## Flagellar hook protein FlgE (flgE) in Pseudomonas putida

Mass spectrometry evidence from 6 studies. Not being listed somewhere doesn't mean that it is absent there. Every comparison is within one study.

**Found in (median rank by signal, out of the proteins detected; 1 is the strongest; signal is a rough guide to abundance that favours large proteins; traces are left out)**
- cultured cells  no. 1400 of 2300 (4 studies, 1100 to 1900)

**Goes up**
- evolved strain LSM1 vs parental strain JE3692, both in glucose minimal medium, in cells of engineered Pseudomonas putida KT2440 strains: 7.1x (n=4)
- evolved strain LSM1 vs parental strain JE3692, both in high sugar mixture medium, in cells of engineered Pseudomonas putida KT2440 strains: 23x (n=4)

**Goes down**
- fleQ deletion vs parent strain, in engineered Pseudomonas putida KT2440 strain 2162 cells: quantified only in parent 2162 (n=4)
- isoprenol vs no isoprenol, in Pseudomonas putida KT2440 strain HGL0640 cultured in M9 glucose medium: 2.8x (n=3)
- 24 h vs 8 h in deepwell plates, in Pseudomonas putida KT2440 engineered strain 2595: quantified only in deepwell 8 h (n=3)
- 30 mM NaF vs no NaF in PP_3125 deletion, in Pseudomonas putida KT2440 cells in early exponential growth: 2.5x (n=3)
- 0.2 mM NaF vs no NaF in crcB deletion, in Pseudomonas putida KT2440 cells in early exponential growth: 2.4x (n=3)

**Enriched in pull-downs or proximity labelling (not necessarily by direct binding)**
- PQQ6 probe vs native PQQ, in Pseudomonas putida KT2440 cells labeled in situ and enriched on streptavidin: quantified only in PQQ6 probe (n=4)
- PQQ8 probe vs native PQQ, in Pseudomonas putida KT2440 cells labeled in situ and enriched on streptavidin: quantified only in PQQ8 probe (n=4)
- PQQ2 probe vs native PQQ, in Pseudomonas putida KT2440 cells labeled in situ and enriched on streptavidin: quantified only in PQQ2 probe (n=4)
- PQQ4 probe vs native PQQ, in Pseudomonas putida KT2440 cells labeled in situ and enriched on streptavidin: quantified only in PQQ4 probe (n=4)